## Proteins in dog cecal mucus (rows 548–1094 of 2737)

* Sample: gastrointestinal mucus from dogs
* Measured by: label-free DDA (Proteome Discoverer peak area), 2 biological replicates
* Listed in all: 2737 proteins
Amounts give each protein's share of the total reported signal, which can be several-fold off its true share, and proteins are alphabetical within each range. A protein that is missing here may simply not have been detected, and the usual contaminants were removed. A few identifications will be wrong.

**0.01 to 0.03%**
* A0A5F4BUH3 Uncharacterized protein
* A0A5F4BWZ1 Tr-type G domain-containing protein
* A0A5F4C0Q5 TPR_REGION domain-containing protein
* A0A5F4C4Z4 Uncharacterized protein
* A0A5F4C7B0 Uncharacterized protein
* A0A5F4CAR6 RRM domain-containing protein
* A0A5F4CXR9 Uncharacterized protein
* A0A5F4D4E1 Uncharacterized protein
* A0A5F4D5I3 Ig-like domain-containing protein
* A0A5F4DB33 Uncharacterized protein
* A0A5F4DCP5 Uncharacterized protein
* A0A5F4DHB4 Uncharacterized protein
* ACAD9 Acyl-CoA dehydrogenase family member 9
* ACADS Acyl-CoA dehydrogenase short chain
* ACE2 Angiotensin-converting enzyme
* ACLY ATP-citrate synthase
* ACOX1 Acyl-coenzyme A oxidase
* ACTR1A Alpha-centractin
* ACTR3 Actin related protein 3
* ADAM10 ADAM metallopeptidase domain 10
* AIMP1 Aminoacyl tRNA synthetase complex interacting multifunctional protein 1
* ALDH1A2 Aldedh domain-containing protein
* ALDH1L1 Aldehyde dehydrogenase 1 family member L1
* ALDH3A2 Aldehyde dehydrogenase 3 family member A2
* ALDH4A1 Multifunctional fusion protein
* ALDH9A1 Aldehyde dehydrogenase 9 family member A1
* ANXA5 Annexin
* AP1S1 AP complex subunit sigma
* APRT Adenine phosphoribosyltransferase
* ARHGDIB Rho GDP dissociation inhibitor beta
* ARPC1B Actin-related protein 2/3 complex subunit
* ARPC5L Actin-related protein 2/3 complex subunit 5
* ASAH1 N-acylsphingosine amidohydrolase 1
* ASAH2 Neutral ceramidase
* ATP2A1 Calcium-transporting ATPase
* ATP2A3 Calcium-transporting ATPase
* ATXN10 Ataxin 10
* B2M Beta-2-microglobulin
* BCAT2 Branched-chain-amino-acid aminotransferase
* BDH1 3-hydroxybutyrate dehydrogenase 1
* C30H15orf48 Chromosome 30 C15orf48 homolog
* CA2 Carbonic anhydrase
* CA7 Carbonic anhydrase
* CAMK2D Calcium/calmodulin dependent protein kinase II delta
* CAMK2G Calcium/calmodulin dependent protein kinase II gamma
* CAPNS1 Calpain small subunit 1
* CASQ1 Calsequestrin
* CAT Catalase
* CBLIF Cobalamin-binding intrinsic factor
* CCT2 Chaperonin containing TCP1 subunit 2
* CCT3 T-complex protein 1 subunit gamma
* CCT4 T-complex protein 1 subunit delta
* CCT6A Chaperonin containing TCP1 subunit 6A
* CCT7 T-complex protein 1 subunit eta
* CCT8 Chaperonin containing TCP1 subunit 8
* CD36 CD36 molecule
* CEACAM18 Carcinoembryonic antigen related cell adhesion molecule 18
* CLIC4 Chloride intracellular channel protein
* COL6A3 Collagen type VI alpha 3 chain
* COMT Catechol O-methyltransferase
* COPB2 Coatomer subunit beta'
* COTL1 Coactosin like F-actin binding protein 1
* CPNE3 Copine 3
* CPT1A Uncharacterized protein
* CRAT Carnitine O-acetyltransferase
* CSNK2A1 Protein kinase domain-containing protein
* CTNNB1 Catenin beta-1
* CTSA Carboxypeptidase
* CTSC Dipeptidyl peptidase 1
* CTSD Cathepsin D
* CTSS Cathepsin S
* CTTN Cortactin
* CYC1 Cytochrome c1
* DGAT1 O-acyltransferase
* DSP Desmoplakin
* DYNC1H1 Dynein cytoplasmic 1 heavy chain 1
* DYNLL2 Dynein light chain
* E2RJ54 Uncharacterized protein
* E2RN27 Uncharacterized protein
* ECHDC2 Enoyl-CoA hydratase domain containing 2
* ECI1 Enoyl-CoA delta isomerase 1
* EEF1D Eukaryotic translation elongation factor 1 delta
* EFHD2 EF-hand domain family member D2
* EHHADH Enoyl-CoA hydratase and 3-hydroxyacyl CoA dehydrogenase
* EIF4H Eukaryotic translation initiation factor 4H
* EIF5A Eukaryotic translation initiation factor 5A
* ERP29 Endoplasmic reticulum protein 29
* ERP44 Endoplasmic reticulum protein 44
* ESRP1 Epithelial splicing regulatory protein 1
* ESRP2 Epithelial splicing regulatory protein 2
* ETFDH Electron transfer flavoprotein-ubiquinone oxidoreductase
* F1PR84 Mitogen-activated protein kinase
* F1PX34 Polypeptide N-acetylgalactosaminyltransferase
* FAAH Fatty acid amide hydrolase
* FABP3 Fatty acid binding protein 3
* FAH Fumarylacetoacetase
* FAHD1 Fumarylacetoacetate hydrolase domain containing 1
* FBP1 Fructose-bisphosphatase 1
* FIS1 Mitochondrial fission 1 protein
* FLNA Filamin A
* FLNC Filamin C
* FMO2 Dimethylaniline monooxygenase
* FTH1 Ferritin
* GALK2 Galactokinase 2
* GANAB Glucosidase II alpha subunit
* GCLC Glutamate-cysteine ligase catalytic subunit
* GGH Folate gamma-glutamyl hydrolase
* GGT1 Uncharacterized protein
* GLG1 Golgi glycoprotein 1
* GLOD4 Glyoxalase domain containing 4
* GMFB Glia maturation factor
* GNAI3 G protein subunit alpha i3
* GNB1 Guanine nucleotide-binding protein G(I)/G(S)/G(T) subunit beta-1
* GPX2 Glutathione peroxidase
* GSTK1 Glutathione S-transferase kappa
* GUSB Beta-glucuronidase
* HDGF Heparin binding growth factor
* HIBCH 3-hydroxyisobutyryl-CoA hydrolase, mitochondrial
* HNRNPA0 Heterogeneous nuclear ribonucleoprotein A0
* HNRNPH2 Heterogeneous nuclear ribonucleoprotein H2
* HNRNPH3 Heterogeneous nuclear ribonucleoprotein H3
* HNRNPR Heterogeneous nuclear ribonucleoprotein R
* HNRNPU Heterogeneous nuclear ribonucleoprotein U
* HSDL2 Hydroxysteroid dehydrogenase like 2
* HSPA4 Heat shock 70 kDa protein 4
* HYI Hydroxypyruvate isomerase (putative)
* IDH3A Isocitrate dehydrogenase
* IDH3B Isocitrate dehydrogenase
* ILF2 Interleukin enhancer binding factor 2
* ILVBL IlvB acetolactate synthase like
* IMMT MICOS complex subunit MIC60
* ITGB1 Integrin beta
* J9NTI9 40S ribosomal protein S27
* J9NVM0 L-lactate dehydrogenase
* J9P3Q3 UBIQUITIN_CONJUGAT_2 domain-containing protein
* JUP Uncharacterized protein
* KPNB1 Karyopherin subunit beta 1
* LAMP1 Lysosomal associated membrane protein 1
* LDHB L-lactate dehydrogenase
* LMAN2 Vesicular integral-membrane protein VIP36
* LMNB1 Lamin B1
* LOC477699 Uncharacterized protein
* LOC479649 Peptidase S1 domain-containing protein
* LOC479912 Uncharacterized protein
* LPCAT3 Lysophosphatidylcholine acyltransferase 3
* LTF Uncharacterized protein
* MAPK1 Mitogen-activated protein kinase
* MAPK3 Mitogen-activated protein kinase
* MAT2A S-adenosylmethionine synthase
* ME1 Malic enzyme
* METTL7B Methyltransferase like 7B
* MIEN1 Migration and invasion enhancer 1
* MLEC Malectin
* MME Uncharacterized protein
* MTAP S-methyl-5'-thioadenosine phosphorylase
* MTOR Serine/threonine-protein kinase mTOR
* MTTP Microsomal triglyceride transfer protein
* MYL1 Myosin light chain 1
* MYO6 Myosin VI
* MYO7B Myosin VIIB
* NANS N-acetylneuraminate synthase
* NASP Nuclear autoantigenic sperm protein
* NAXE NAD(P)H-hydrate epimerase
* NCL Nucleolin
* ND5 NADH-ubiquinone oxidoreductase chain 5
* NDRG1 N-myc downstream regulated 1
* NDUFA10 NADH dehydrogenase [ubiquinone] 1 alpha subcomplex subunit 10, mitochondrial
* NDUFA13 NADH:ubiquinone oxidoreductase subunit A13
* NDUFA5 Uncharacterized protein
* NDUFB11 NADH:ubiquinone oxidoreductase subunit B11
* NDUFB6 NADH:ubiquinone oxidoreductase subunit B6
* NDUFB8 NADH:ubiquinone oxidoreductase subunit B8
* NDUFC2 NADH dehydrogenase [ubiquinone] 1 subunit C2
* NDUFS4 NADH dehydrogenase [ubiquinone] iron-sulfur protein 4, mitochondrial
* NDUFS6 NADH:ubiquinone oxidoreductase subunit S6
* NDUFS7 NADH:ubiquinone oxidoreductase core subunit S7
* NDUFV1 NADH dehydrogenase [ubiquinone] flavoprotein 1, mitochondrial
* NIBAN2 Niban apoptosis regulator 2
* NIPSNAP2 Nipsnap homolog 2
* NPEPPS Aminopeptidase
* NQO2 N-ribosyldihydronicotinamide:quinone reductase 2
* NUDT5 Nudix hydrolase 5
* OAT Ornithine aminotransferase
* PABPC1 Polyadenylate-binding protein
* PABPC4 Polyadenylate-binding protein
* PADI1 Peptidyl arginine deiminase 1
* PARK7 Parkinsonism associated deglycase
* PCBD1 Pterin-4 alpha-carbinolamine dehydratase 1
* PDCD10 Programmed cell death 10
* PDXDC1 Pyridoxal dependent decarboxylase domain containing 1
* PFKL ATP-dependent 6-phosphofructokinase
* PGM1 Phosphoglucomutase 1
* PGRMC1 Progesterone receptor membrane component 1
* PITPNA Phosphatidylinositol transfer protein alpha
* PON3 Paraoxonase 3
* PPA2 Uncharacterized protein
* PPP2CA Serine/threonine-protein phosphatase
* PRDX5 Redoxin domain-containing protein
* PREP Prolyl endopeptidase
* PRKAR2A Protein kinase cAMP-dependent type II regulatory subunit alpha
* PRKCSH Protein kinase C substrate 80K-H
* PSAP Prosaposin
* PSMA5 Proteasome subunit alpha type
* PSMB2 Proteasome subunit beta
* PSMB4 Proteasome subunit beta
* PTGR2 Uncharacterized protein
* RAB11B RAB11B, member RAS oncogene family
* RAB14 RAB14, member RAS oncogene family
* RAB2A Ras-related protein Rab-2A
* RAB4A RAB4A, member RAS oncogene family
* RAB8B RAB8B, member RAS oncogene family
* RAC1 Ras-related C3 botulinum toxin substrate 1
* RAC2 Rac family small GTPase 2
* RALB RAS like proto-oncogene B
* RBBP4 RB binding protein 4, chromatin remodeling factor
* RBBP7 RB binding protein 7, chromatin remodeling factor
* RBKS Ribokinase
* RBP2 Retinol binding protein 2
* RETNLB Uncharacterized protein
* RHOA Transforming protein RhoA
* RHOC Uncharacterized protein
* RIDA Reactive intermediate imine deaminase A homolog
* RIPK4 Receptor interacting serine/threonine kinase 4
* RNH1 Ribonuclease/angiogenin inhibitor 1
* RNPEP Arginyl aminopeptidase
* RPIA Uncharacterized protein
* RPL10 Ribosomal_L16 domain-containing protein
* RPL13A 60S ribosomal protein L13a
* RPL18A 60S ribosomal protein L18a
* RPL19 Ribosomal protein L19
* RPL23 60S ribosomal protein L23
* RPL27 60S ribosomal protein L27
* RPL5 Ribosomal protein L5
* RPL8 Ribosomal protein L8
* RPS11 40S ribosomal protein S11
* RPS12 40S ribosomal protein S12
* RPS15A Uncharacterized protein
* RPS23 Ribosomal protein S23
* RPS27L 40S ribosomal protein S27
* RPS3A 40S ribosomal protein S3a
* S100A11 Protein S100
* SCIN Scinderin
* SEC23B Protein transport protein SEC23
* SEPTIN2 Septin 2
* SERPINB6 Serpin family B member 6
* SFXN1 Sidoreflexin
* SHMT1 Serine hydroxymethyltransferase
* SLC16A1 Solute carrier family 16 member 1
* SLC25A13 Solute carrier family 25 member 13
* SLC2A5 Solute carrier family 2 member 5
* SLC39A14 Solute carrier family 39 member 14
* SLC44A4 Solute carrier family 44 member 4
* SLC4A4 Anion exchange protein
* SLC6A19 Transporter
* SNRPD1 Small nuclear ribonucleoprotein Sm D1
* SNRPD3 Small nuclear ribonucleoprotein Sm D3
* SPCS1 Signal peptidase complex subunit 1
* SSR4 Signal sequence receptor subunit 4
* STRAP Serine/threonine kinase receptor associated protein
* SULT1C4 Sulfotransferase
* SYNCRIP Synaptotagmin binding cytoplasmic RNA interacting protein
* TAX1BP3 Tax1-binding protein 3
* TFG Trafficking from ER to golgi regulator
* TKFC Triokinase and FMN cyclase
* TM9SF3 Transmembrane 9 superfamily member
* TMED2 Transmembrane p24 trafficking protein 2
* TMED5 Transmembrane p24 trafficking protein 5
* TMED9 Transmembrane p24 trafficking protein 9
* TMPO Thymopoietin
* TMX1 Thioredoxin related transmembrane protein 1
* TOM1L1 Target of myb1 like 1 membrane trafficking protein
* TOMM40 Translocase of outer mitochondrial membrane 40
* TPD52 Uncharacterized protein
* TPMT Thiopurine S-methyltransferase
* TPT1 Tumor protein, translationally-controlled 1
* TSTA3 Tissue specific transplantation antigen P35B
* TUBAL3 Tubulin alpha chain
* TWF1 Twinfilin actin binding protein 1
* TXN2 Thioredoxin 2
* UGGT1 UDP-glucose glycoprotein glucosyltransferase 1
* UGP2 UTP--glucose-1-phosphate uridylyltransferase
* USH1C USH1 protein network component harmonin
* VCL Vinculin
* VIM IF rod domain-containing protein
* VPS26A VPS26, retromer complex component A
* XDH Xanthine dehydrogenase
* XPNPEP1 X-prolyl aminopeptidase 1

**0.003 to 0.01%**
* A0A5F4C231 Peroxiredoxin
* A0A5F4C4S8 Gp_dh_C domain-containing protein
* A0A5F4C6D8 GTP-binding nuclear protein Ran
* A0A5F4CDJ7 Uncharacterized protein
* A0A5F4D1J7 Uncharacterized protein
* A0A5F4D7M2 Dolichyl-diphosphooligosaccharide--protein glycosyltransferase subunit DAD1
* A0A5F4D9A1 Uncharacterized protein
* ABCC3 ATP binding cassette subfamily C member 3
* ACAA1 Acetyl-CoA acyltransferase 1
* ACAT2 Acetyl-CoA acetyltransferase 2
* ACO1 Aconitase 1
* ACOX3 Acyl-coenzyme A oxidase
* ACSBG1 Acyl-CoA synthetase bubblegum family member 1
* ADA Adenosine deaminase
* AFG3L2 AFG3 like matrix AAA peptidase subunit 2
* ANP32A Acidic leucine-rich nuclear phosphoprotein 32 family member A
* AP1M2 AP-1 complex subunit mu-2
* APEH Acylaminoacyl-peptide hydrolase
* APEX1 DNA-(apurinic or apyrimidinic site) lyase
* APOA1 Apolipoprotein A-I
* ARCN1 Coatomer subunit delta
* ARHGAP1 Cdc42 GTPase-activating protein
* ATIC 5-aminoimidazole-4-carboxamide ribonucleotide formyltransferase/IMP cyclohydrolase
* ATP2B1 Calcium-transporting ATPase
* AUH AU RNA binding methylglutaconyl-CoA hydratase
* B3GNT3 Hexosyltransferase
* BCKDHA 2-oxoisovalerate dehydrogenase subunit alpha
* BLVRB Biliverdin reductase B
* C1H9orf64 Queuosine salvage protein
* C21H11orf54 Chromosome 21 C11orf54 homolog
* CA13 Carbonic anhydrase
* CAND1 Cullin associated and neddylation dissociated 1
* CASP6 Caspase 6
* CCT5 Chaperonin containing TCP1 subunit 5
* CD151 Tetraspanin
* CES5A Carboxylic ester hydrolase
* CGN Cingulin
* CHMP4B Charged multivesicular body protein 4B
* CHP1 Calcineurin like EF-hand protein 1
* CKMT2 Creatine kinase, mitochondrial 2
* CLEC3B C-type lectin domain family 3 member B
* CLINT1 Clathrin interactor 1
* CLTA Clathrin light chain
* CNDP1 Carnosine dipeptidase 1
* COL6A5 Collagen type VI alpha 5 chain
* COPA Coatomer subunit alpha
* COPB1 Coatomer subunit beta
* COPE Coatomer subunit epsilon
* COPG1 Coatomer subunit gamma
* CORO1A Coronin
* CPO Carboxypeptidase O
* CTNND1 Catenin delta 1
* CTSB Cathepsin B
* CUTA CutA divalent cation tolerance homolog
* CUZD1 CUB and zona pellucida like domains 1
* DAZAP1 DAZ associated protein 1
* DCTN1 Dynactin subunit 1
* DDTL D-dopachrome tautomerase like
* DDX17 DEAD-box helicase 17
* DECR1 2,4-dienoyl-CoA reductase 1
* DLD Dihydrolipoyl dehydrogenase
* DNAJB11 DnaJ homolog subfamily B member 11
* DNAJC3 DnaJ heat shock protein family (Hsp40) member C3
* DPYSL2 Dihydropyrimidinase like 2
* E2R7F3 Uncharacterized protein
* E2RTC1 Ig-like domain-containing protein
* ECH1 Enoyl-CoA hydratase 1
* EFCAB8 EF-hand calcium binding domain 8
* EIF2S1 Eukaryotic translation initiation factor 2 subunit alpha
* EIF3B Eukaryotic translation initiation factor 3 subunit B
* EIF3G Eukaryotic translation initiation factor 3 subunit G
* EIF4A3 Eukaryotic translation initiation factor 4A3
* EIF6 Eukaryotic translation initiation factor 6
* ELAVL1 ELAV-like protein
* ENTPD5 Ectonucleoside triphosphate diphosphohydrolase 5 (inactive)
* EPS8L3 EPS8 like 3
* EPX Eosinophil peroxidase
* ERAP1 Aminopeptidase
* F1PNJ5 ZnF_CDGSH domain-containing protein
* F3 Coagulation factor III, tissue factor
* FAM71F1 Family with sequence similarity 71 member F1
* FASN Fatty acid synthase
* FGG Fibrinogen gamma chain
* FOLH1 Uncharacterized protein
* FUT5 Glyco_tran_10_N domain-containing protein
* GCDH Glutaryl-CoA dehydrogenase
* GFM1 Elongation factor G, mitochondrial
* GHITM Growth hormone inducible transmembrane protein
* GNA13 G protein subunit alpha 13
* GNA14 G protein subunit alpha 14
* GNPDA1 Glucosamine-6-phosphate isomerase
* GPRC5A G protein-coupled receptor class C group 5 member A
* GPRC5D G protein-coupled receptor class C group 5 member D
* HAGH Hydroxyacylglutathione hydrolase
* HARS1 Histidyl-tRNA synthetase
* HARS2 Histidyl-tRNA synthetase 2, mitochondrial
* HDAC1 Histone deacetylase 1
* HDAC2 Histone deacetylase 2
* HEXB Hexosaminidase subunit beta
* HINT2 Histidine triad nucleotide binding protein 2
* HK1 Hexokinase 1
* HNRNPL Heterogeneous nuclear ribonucleoprotein L
* HNRNPUL2 Uncharacterized protein
* HSD17B10 Hydroxysteroid 17-beta dehydrogenase 10
* HSD17B12 Hydroxysteroid 17-beta dehydrogenase 12
* HSD17B4 Hydroxysteroid 17-beta dehydrogenase 4
* HYOU1 Hypoxia up-regulated 1
* IDH3G Isocitrate dehydrogenase
* J9PB83 FABP domain-containing protein
* KARS1 Lysine--tRNA ligase
* KRAS KRAS proto-oncogene, GTPase
* LAMC1 Laminin subunit gamma 1
* LCT Lactase
* LGALS1 Uncharacterized protein
* LGALS9 Galectin
* LOC102155200 Ferritin
* LOC477556 Uncharacterized protein
* LOC480491 GTP:AMP phosphotransferase AK3, mitochondrial
* LOC608055 Uncharacterized protein
* LOC609365 Uncharacterized protein
* LPCAT2 Lysophosphatidylcholine acyltransferase 2
* LRRC19 Leucine rich repeat containing 19
* LRRC59 Leucine rich repeat containing 59
* LYPD8 LY6/PLAUR domain containing 8
* MACROH2A1 Core histone macro-H2A
* MAN2B1 Alpha-mannosidase
* MAPRE3 Microtubule associated protein RP/EB family member 3
* MARCHF5 Membrane associated ring-CH-type finger 5
* MAT2B Methionine adenosyltransferase 2 subunit beta
* MCU Calcium uniporter protein
* METTL26 Methyltransferase like 26
* MFAP4 Microfibril associated protein 4
* MGAM2 Maltase-glucoamylase 2 (putative)
* MPC2 Mitochondrial pyruvate carrier
* MPDU1 Mannose-P-dolichol utilization defect 1 protein
* MTCH2 Mitochondrial carrier 2
* MTX2 Metaxin 2
* MYO1E Myosin IE
* NACA Nascent polypeptide associated complex subunit alpha 2
* NADSYN1 Glutamine-dependent NAD(+) synthetase
* NAGA Alpha-galactosidase
* NAGK BcrAD_BadFG domain-containing protein
* NAPA NSF attachment protein alpha
* NAPRT Nicotinate phosphoribosyltransferase
* NCKAP1 NCK associated protein 1
* NCSTN Ncstrn_small domain-containing protein
* NDUFA12 NADH dehydrogenase [ubiquinone] 1 alpha subcomplex subunit 12
* NDUFA6 NADH:ubiquinone oxidoreductase subunit A6
* NDUFAB1 Acyl carrier protein
* NDUFB4 NADH:ubiquinone oxidoreductase subunit B4
* NDUFB7 NADH:ubiquinone oxidoreductase subunit B7
* NIPSNAP3B Nipsnap homolog 3B
* NPTN Neuroplastin
* OLFM4 Olfactomedin 4
* OSTF1 Osteoclast stimulating factor 1
* PA2G4 Proliferation-associated 2G4
* PAFAH1B1 Platelet-activating factor acetylhydrolase IB subunit alpha
* PAICS AIRC domain-containing protein
* PCBP2 Uncharacterized protein
* PCCB Propionyl-CoA carboxylase subunit beta
* PCNA Proliferating cell nuclear antigen
* PDCD6IP Programmed cell death 6 interacting protein
* PDE4DIP Phosphodiesterase 4D interacting protein
* PDE5A Phosphodiesterase
* PDK3 Protein-serine/threonine kinase
* PDLIM5 PDZ and LIM domain 5
* PDXK Pyridoxal kinase
* PEPD Peptidase D
* PFKP 6-phosphofructokinase
* PGLS 6-phosphogluconolactonase
* PGRMC2 Progesterone receptor membrane component 2
* PICALM Phosphatidylinositol binding clathrin assembly protein
* PITPNB Phosphatidylinositol transfer protein beta
* PLB1 Phospholipase B1
* PLCB3 1-phosphatidylinositol 4,5-bisphosphate phosphodiesterase
* PLSCR1 Phospholipid scramblase
* PLXNB2 Plexin B2
* PMM2 Phosphomannomutase
* POLB DNA polymerase
* PPP1R7 Protein phosphatase 1 regulatory subunit 7
* PPP3R1 Uncharacterized protein
* PPT1 Palmitoyl-protein thioesterase 1
* PRKACA cAMP-dependent protein kinase catalytic subunit alpha
* PSMA3 Proteasome subunit alpha type
* PSMB10 Proteasome subunit beta
* PSMC2 Proteasome 26S subunit, ATPase 2
* PSMC3 AAA domain-containing protein
* PSMC6 AAA domain-containing protein
* PSMD11 Proteasome 26S subunit, non-ATPase 11
* PSMD3 Proteasome 26S subunit, non-ATPase 3
* PSME1 Proteasome activator subunit 1
* PSME2 Proteasome activator subunit 2
* RAB5C Ras-related protein Rab-5C
* RAD23B UV excision repair protein RAD23
* RALA RAS like proto-oncogene A
* RANBP1 RAN binding protein 1
* RARS1 Arginyl-tRNA synthetase
* RBM12 RNA binding motif protein 12
* RPL24 Ribosomal protein L24
* RPL26 KOW domain-containing protein
* RPL35 Ribosomal protein L35
* RPS10 S10_plectin domain-containing protein
* RPS5 Ribosomal protein S5
* RTCB RNA-splicing ligase RtcB homolog
* RTN3 Reticulon
* RTN4 Reticulon
* S100G Protein S100
* SAMM50 SAMM50 sorting and assembly machinery component
* SCGB1A1 Secretoglobin family 1A member 1
* SCP2 Sterol carrier protein 2
* SCRN2 Secernin 2
* SEC23A Protein transport protein SEC23
* SEC24C SEC24 homolog C, COPII coat complex component
* SELENOF Sep15_SelM domain-containing protein
* SERPINB10 Serpin family B member 10
* SERPINB5 Serpin family B member 5
* SF3B3 Splicing factor 3b subunit 3
* SFTPD Surfactant protein D
* SGPL1 Sphingosine-1-phosphate lyase 1
* SHMT2 Serine hydroxymethyltransferase
* SLC25A1 Solute carrier family 25 member 1
* SLC25A11 Solute carrier family 25 member 11
* SLC25A12 Solute carrier family 25 member 12
* SLC25A20 Solute carrier family 25 member 20
* SNRNP70 Small nuclear ribonucleoprotein U1 subunit 70
* SOD1 Superoxide dismutase
* SPCS3 Signal peptidase complex subunit 3
* SRSF1 Serine and arginine rich splicing factor 1
* SRSF2 Serine and arginine rich splicing factor 2
* SSB Small RNA binding exonuclease protection factor La
* STARD10 StAR related lipid transfer domain containing 10
* STIP1 Stress induced phosphoprotein 1
* STOML2 Stomatin like 2
* SUCLA2 Succinate--CoA ligase
* SUGCT Succinyl-CoA:glutarate-CoA transferase
* SULT1A1 Sulfotransferase
* SUOX Sulfite oxidase
* TARS1 Threonyl-tRNA synthetase
* TCP1 T-complex 1
* TGFBI Transforming growth factor beta induced
* TGM2 Transglutaminase 2
* TGOLN2 Uncharacterized protein
* TIMM44 Mitochondrial import inner membrane translocase subunit TIM44
* TLN1 Talin 1
* TM9SF2 Transmembrane 9 superfamily member
* TM9SF4 Transmembrane 9 superfamily member
* TMEM106B Transmembrane protein 106B
* TMOD2 Tropomodulin 2
* TOP1 DNA topoisomerase I
* TSPAN15 Tetraspanin
* TXNL1 Thioredoxin like 1
* UBE2L3 Ubiquitin conjugating enzyme E2 L3
* UBE2V1 Ubiquitin conjugating enzyme E2 V1
* UBE2V2 Ubiquitin conjugating enzyme E2 V2
* UBQLN1 Ubiquilin 1
* UQCC2 Ubiquinol-cytochrome c reductase complex assembly factor 2
* USP14 Ubiquitin carboxyl-terminal hydrolase
* USP5 Ubiquitin carboxyl-terminal hydrolase
* VPS35 Vacuolar protein sorting-associated protein 35
* WARS1 Tryptophanyl-tRNA synthetase